Gallus gallus RYBP (RING1 and YY1 binding protein) [A0A1D5PYG9]

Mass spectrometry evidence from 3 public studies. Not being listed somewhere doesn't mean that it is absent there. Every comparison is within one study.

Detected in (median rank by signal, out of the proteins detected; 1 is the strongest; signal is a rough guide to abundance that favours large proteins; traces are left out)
  bursa of Fabricius (Gallus gallus with Reticuloendotheliosis virus) — #3100 of 5600 (1 study)

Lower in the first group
  chondrogenic micromass cultures from chicken embryonic limb bud chondroprogenitor cells; day 6 vs day 1 of chondrogenic culture: 3.3-fold (n=3)

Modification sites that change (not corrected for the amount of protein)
  S123+S130 phosphorylation (A0A1D5PYG9): chicken embryos (blastoderm); 4 h incubation at 37.8 °C vs diapause: 1.4-fold lower (n=3)